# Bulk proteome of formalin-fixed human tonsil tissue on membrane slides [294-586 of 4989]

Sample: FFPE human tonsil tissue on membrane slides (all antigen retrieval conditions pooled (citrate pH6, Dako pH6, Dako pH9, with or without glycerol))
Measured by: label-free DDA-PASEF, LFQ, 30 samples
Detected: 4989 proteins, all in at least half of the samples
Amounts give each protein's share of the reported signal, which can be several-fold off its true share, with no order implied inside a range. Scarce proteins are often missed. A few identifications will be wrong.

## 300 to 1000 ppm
A2M Alpha-2-macroglobulin
ABRACL Costars family protein ABRACL
ACO2 Aconitate hydratase, mitochondrial
ACTN1 Alpha-actinin-1
AHCY Adenosylhomocysteinase
ALDH9A1 4-trimethylaminobutyraldehyde dehydrogenase
ANP32A Acidic leucine-rich nuclear phosphoprotein 32 family member A
ANP32B Acidic leucine-rich nuclear phosphoprotein 32 family member B
ANP32E Acidic leucine-rich nuclear phosphoprotein 32 family member E
ANXA4 Annexin A4
ARHGAP29 Rho GTPase-activating protein 29
ARL6IP5 PRA1 family protein 3
ARPC2 Actin-related protein 2/3 complex subunit 2
ATIC Bifunctional purine biosynthesis protein ATIC
ATP2A2 Sarcoplasmic/endoplasmic reticulum calcium ATPase 2
ATP2A3 Sarcoplasmic/endoplasmic reticulum calcium ATPase 3
ATP6V1G1 V-type proton ATPase subunit G 1
BASP1 Brain acid soluble protein 1
BLVRB Flavin reductase (NADPH)
C1QBP Complement component 1 Q subcomponent-binding protein, mitochondrial
C4A Complement C4-A
CA1 Carbonic anhydrase 1
CALD1 Caldesmon
CALML3 Calmodulin-like protein 3
CAMK1D Calcium/calmodulin-dependent protein kinase type 1D
CAPN1 Calpain-1 catalytic subunit
CAPZA2 F-actin-capping protein subunit alpha-2
CAPZB F-actin-capping protein subunit beta
CAT Catalase
CBR1 Carbonyl reductase [NADPH] 1
CBX3 Chromobox protein homolog 3
CCAR1 Cell division cycle and apoptosis regulator protein 1
CCT2 T-complex protein 1 subunit beta
CCT4 T-complex protein 1 subunit delta
CCT6A T-complex protein 1 subunit zeta
CCT8 T-complex protein 1 subunit theta
CD44 CD44 antigen
CDC42EP1 Cdc42 effector protein 1
CLIC3 Chloride intracellular channel protein 3
CLTC Clathrin heavy chain 1
CNDP2 Cytosolic non-specific dipeptidase
COPZ1 Coatomer subunit zeta-1
COTL1 Coactosin-like protein
COX4I1 Cytochrome c oxidase subunit 4 isoform 1, mitochondrial
COX5A Cytochrome c oxidase subunit 5A, mitochondrial
CPNE3 Copine-3
CRIP1 Cysteine-rich protein 1
CRNN Cornulin
CSK Tyrosine-protein kinase CSK
CYRIB CYFIP-related Rac1 interactor B
DAZAP1 DAZ-associated protein 1
DCN Decorin
DDAH2 Putative hydrolase DDAH2
DDOST Dolichyl-diphosphooligosaccharide--protein glycosyltransferase 48 kDa subunit
DDX39A ATP-dependent RNA helicase DDX39A
DEK Protein DEK
DHX9 ATP-dependent RNA helicase A
DLST Dihydrolipoyllysine-residue succinyltransferase component of 2-oxoglutarate dehydrogenase complex, mitochondrial
DPP3 Dipeptidyl peptidase 3
DPYSL2 Dihydropyrimidinase-related protein 2
DPYSL3 Dihydropyrimidinase-related protein 3
DSG3 Desmoglein-3
DUT Deoxyuridine 5'-triphosphate nucleotidohydrolase, mitochondrial
ECH1 Delta(3,5)-Delta(2,4)-dienoyl-CoA isomerase, mitochondrial
EEF1B2 Elongation factor 1-beta
EEF1D Elongation factor 1-delta
EEF1G Elongation factor 1-gamma
EFHD2 EF-hand domain-containing protein D2
EHD1 EH domain-containing protein 1
EIF2S1 Eukaryotic translation initiation factor 2 subunit 1
EIF2S3/EIF2S3B Eukaryotic translation initiation factor 2 subunit 3
EIF3G Eukaryotic translation initiation factor 3 subunit G
EIF4A1 Eukaryotic initiation factor 4A-I
EIF4A3 Eukaryotic initiation factor 4A-III
EIF5A/EIF5AL1 Eukaryotic translation initiation factor 5A-1
ELAVL1 ELAV-like protein 1
EMILIN1 EMILIN-1
ERCC2 General transcription and DNA repair factor IIH helicase subunit XPD
ERH Enhancer of rudimentary homolog
ERP29 Endoplasmic reticulum resident protein 29
ESD S-formylglutathione hydrolase
EWSR1 RNA-binding protein EWS
FAHD1 Oxaloacetate tautomerase FAHD1, mitochondrial
FAU Ubiquitin-like FUBI-ribosomal protein eS30 fusion protein
FBN1 Fibrillin-1
FERMT3 Fermitin family homolog 3
FKBP9 Peptidyl-prolyl cis-trans isomerase FKBP9
FLNB Filamin-B
FN1 Fibronectin
FTL Ferritin light chain
FUBP1 Far upstream element-binding protein 1
FUS RNA-binding protein FUS
G6PD Glucose-6-phosphate 1-dehydrogenase
GLUD1/GLUD2 Glutamate dehydrogenase 1, mitochondrial
GMFG Glia maturation factor gamma
GNB1 Guanine nucleotide-binding protein G(I)/G(S)/G(T) subunit beta-1
GPI Glucose-6-phosphate isomerase
GPX1 Glutathione peroxidase 1
GSTK1 Glutathione S-transferase kappa 1
GSTO1 Glutathione S-transferase omega-1
H1-0 Histone H1.0
HADHA Trifunctional enzyme subunit alpha, mitochondrial
HDGF Hepatoma-derived growth factor
HMGN1 Non-histone chromosomal protein HMG-14
HMGN2/HMGN3 Non-histone chromosomal protein HMG-17
HNRNPA0 Heterogeneous nuclear ribonucleoprotein A0
HNRNPAB Heterogeneous nuclear ribonucleoprotein A/B
HNRNPF Heterogeneous nuclear ribonucleoprotein F
HNRNPR Heterogeneous nuclear ribonucleoprotein R
HP/HPR Haptoglobin
HSD17B10 3-hydroxyacyl-CoA dehydrogenase type-2
HSP90AB2P Putative heat shock protein HSP 90-beta 2
HSPG2 Basement membrane-specific heparan sulfate proteoglycan core protein
HVCN1 Voltage-gated hydrogen channel 1
HYOU1 Hypoxia up-regulated protein 1
IARS1 Isoleucine--tRNA ligase, cytoplasmic
IDH2 Isocitrate dehydrogenase [NADP], mitochondrial
IFI16 Gamma-interferon-inducible protein 16
IGHD Immunoglobulin heavy constant delta
IGKV1-33/IGKV1D-33/IGKV1-17/… Immunoglobulin kappa variable 1-33
IGKV3-20 Immunoglobulin kappa variable 3-20
IKBKB Inhibitor of nuclear factor kappa-B kinase subunit beta
IL16 Pro-interleukin-16
ILF2 Interleukin enhancer-binding factor 2
JUP Junction plakoglobin
KHSRP Far upstream element-binding protein 2
KPNB1 Importin subunit beta-1
KRT15 Keratin, type I cytoskeletal 15
KRT17 Keratin, type I cytoskeletal 17
KRT8 Keratin, type II cytoskeletal 8
LAMP2 Lysosome-associated membrane glycoprotein 2
LARS1 Leucine--tRNA ligase, cytoplasmic
LIMD2 LIM domain-containing protein 2
LSM2 U6 snRNA-associated Sm-like protein LSm2
LTA4H Leukotriene A-4 hydrolase
LTF Lactotransferrin
LUC7L2/FMC1 Putative RNA-binding protein Luc7-like 2
MACF1 Microtubule actin crosslinking factor 1
MAPK1 Mitogen-activated protein kinase 1
MAPRE1 Microtubule-associated protein RP/EB family member 1
MARCKS Myristoylated alanine-rich C-kinase substrate
MARCKSL1 MARCKS-related protein
MATR3 Matrin-3
MDH1 Malate dehydrogenase, cytoplasmic
MTPN Myotrophin
MYO1C Unconventional myosin-Ic
NACA Nascent polypeptide-associated complex subunit alpha
NAMPT Nicotinamide phosphoribosyltransferase
NAP1L1 Nucleosome assembly protein 1-like 1
NUDT21 Cleavage and polyadenylation specificity factor subunit 5
OTUB1 Ubiquitin thioesterase OTUB1
PA2G4 Proliferation-associated protein 2G4
PABPC1 Polyadenylate-binding protein 1
PAFAH1B2 Platelet-activating factor acetylhydrolase IB subunit alpha2
PCMT1 Protein-L-isoaspartate(D-aspartate) O-methyltransferase
PDIA4 Protein disulfide-isomerase A4
PGD 6-phosphogluconate dehydrogenase, decarboxylating
PHB1 Prohibitin 1
PITPNB Phosphatidylinositol transfer protein beta isoform
PKP1 Plakophilin-1
PLEC Plectin
PLEK Pleckstrin
PLIN3 Perilipin-3
PNP Purine nucleoside phosphorylase
PPP1CA Serine/threonine-protein phosphatase PP1-alpha catalytic subunit
PPP2CA Serine/threonine-protein phosphatase 2A catalytic subunit alpha isoform
PRDX2 Peroxiredoxin-2
PRDX3 Thioredoxin-dependent peroxide reductase, mitochondrial
PRDX4 Peroxiredoxin-4
PRKCB Protein kinase C beta type
PRKDC DNA-dependent protein kinase catalytic subunit
PRR12 Proline-rich protein 12
PSMA1 Proteasome subunit alpha type-1
PSMA5 Proteasome subunit alpha type-5
PSMA7/PSMA8 Proteasome subunit alpha type-7
PSMB1 Proteasome subunit beta type-1
PSMB3 Proteasome subunit beta type-3
PSMB8 Proteasome subunit beta type-8
PSMC3 26S proteasome regulatory subunit 6A
PSME2 Proteasome activator complex subunit 2
PUF60 Poly(U)-binding-splicing factor PUF60
RAB5C Ras-related protein Rab-5C
RAB7A Ras-related protein Rab-7a
RAC1 Ras-related C3 botulinum toxin substrate 1
RACK1 Small ribosomal subunit protein RACK1
RAD23B UV excision repair protein RAD23 homolog B
RBBP4 Histone-binding protein RBBP4
RBM3 RNA-binding protein 3
RBM39 RNA-binding protein 39
RHOA/RHOC Transforming protein RhoA
RHOG Rho-related GTP-binding protein RhoG
RNH1 Ribonuclease inhibitor
RPL10A Large ribosomal subunit protein uL1
RPL12 Large ribosomal subunit protein uL11
RPL13 Large ribosomal subunit protein eL13
RPL13A Large ribosomal subunit protein uL13
RPL14 Large ribosomal subunit protein eL14
RPL15 Large ribosomal subunit protein eL15
RPL17 Large ribosomal subunit protein uL22
RPL18A Large ribosomal subunit protein eL20
RPL27A Large ribosomal subunit protein uL15
RPL28 Large ribosomal subunit protein eL28
RPL30 Large ribosomal subunit protein eL30
RPL31 Large ribosomal subunit protein eL31
RPL34 Large ribosomal subunit protein eL34
RPL35A Large ribosomal subunit protein eL33
RPL5 Large ribosomal subunit protein uL18
RPL7 Large ribosomal subunit protein uL30
RPL8 Large ribosomal subunit protein uL2
RPN2 Dolichyl-diphosphooligosaccharide--protein glycosyltransferase subunit 2
RPS13 Small ribosomal subunit protein uS15
RPS15A Small ribosomal subunit protein uS8
RPS16 Small ribosomal subunit protein uS9
RPS19 Small ribosomal subunit protein eS19
RPS21 Small ribosomal subunit protein eS21
RPS23 Small ribosomal subunit protein uS12
RPS24 Small ribosomal subunit protein eS24
RPS25 Small ribosomal subunit protein eS25
RPS6 Small ribosomal subunit protein eS6
RPS7 Small ribosomal subunit protein eS7
RRP1 Ribosomal RNA processing protein 1 homolog A
RTN4 Reticulon-4
RUVBL1 RuvB-like 1
RUVBL2 RuvB-like 2
S100A10 Protein S100-A10
S100A16 Protein S100-A16
SAMHD1 Deoxynucleoside triphosphate triphosphohydrolase SAMHD1
SARNP SAP domain-containing ribonucleoprotein
SEPTIN2 Septin-2
SEPTIN6 Septin-6
SEPTIN9 Septin-9
SERBP1 SERPINE1 mRNA-binding protein 1
SERPINA1 Alpha-1-antitrypsin
SERPINA3 Alpha-1-antichymotrypsin
SERPINB1 Leukocyte elastase inhibitor
SERPINB9 Serpin B9
SET Protein SET
SF3B1 Splicing factor 3B subunit 1
SFPQ Splicing factor, proline- and glutamine-rich
SH3BGRL Adapter SH3BGRL
SH3BGRL3 SH3 domain-binding glutamic acid-rich-like protein 3
SLC25A3 Solute carrier family 25 member 3
SLC25A6 ADP/ATP translocase 3
SMARCAL1 SWI/SNF-related matrix-associated actin-dependent regulator of chromatin subfamily A-like protein 1
SNRNP70 U1 small nuclear ribonucleoprotein 70 kDa
SNRPD2 Small nuclear ribonucleoprotein Sm D2
SNRPD3 Small nuclear ribonucleoprotein Sm D3
SNRPE Small nuclear ribonucleoprotein E
SNRPG/SNRPGP15 Small nuclear ribonucleoprotein G
SNU13 NHP2-like protein 1
SNX5 Sorting nexin-5
SOD2 Superoxide dismutase [Mn], mitochondrial
SPRR1A Cornifin-A
SPTAN1 Spectrin alpha chain, non-erythrocytic 1
SPTBN1 Spectrin beta chain, non-erythrocytic 1
SRSF2 Serine/arginine-rich splicing factor 2
SRSF6 Serine/arginine-rich splicing factor 6
STIP1 Stress-induced-phosphoprotein 1
STMN1 Stathmin
STX7 Syntaxin-7
STXBP2 Syntaxin-binding protein 2
SUMO2 Small ubiquitin-related modifier 2
SYK Tyrosine-protein kinase SYK
SYNCRIP Heterogeneous nuclear ribonucleoprotein Q
SYPL1 Synaptophysin-like protein 1
TAF15 TATA-binding protein-associated factor 2N
TAGLN Transgelin
TCL1A T-cell leukemia/lymphoma protein 1A
TCP1 T-complex protein 1 subunit alpha
TMED10 Transmembrane emp24 domain-containing protein 10
TMOD3 Tropomodulin-3
TOM1 Target of Myb1 membrane trafficking protein
TOMM22 Mitochondrial import receptor subunit TOM22 homolog
TPD52 Tumor protein D52
TPP1 Tripeptidyl-peptidase 1
TPSAB1/TPSB2 Tryptase alpha/beta-1
TPT1 Translationally-controlled tumor protein
TUBA1C Tubulin alpha-1C chain
TXNDC5 Thioredoxin domain-containing protein 5
U2AF2 Splicing factor U2AF 65 kDa subunit
UBE2I SUMO-conjugating enzyme UBC9
UBE2L3 Ubiquitin-conjugating enzyme E2 L3
UBE2V2 Ubiquitin-conjugating enzyme E2 variant 2
UQCRC2 Cytochrome b-c1 complex subunit 2, mitochondrial
UQCRQ Cytochrome b-c1 complex subunit 8
VAPA Vesicle-associated membrane protein-associated protein A
VARS1 Valine--tRNA ligase
VASP Vasodilator-stimulated phosphoprotein
VAT1 Synaptic vesicle membrane protein VAT-1 homolog
VPS41 Vacuolar protein sorting-associated protein 41 homolog
VTN Vitronectin
YBX1 Y-box-binding protein 1
YWHAG 14-3-3 protein gamma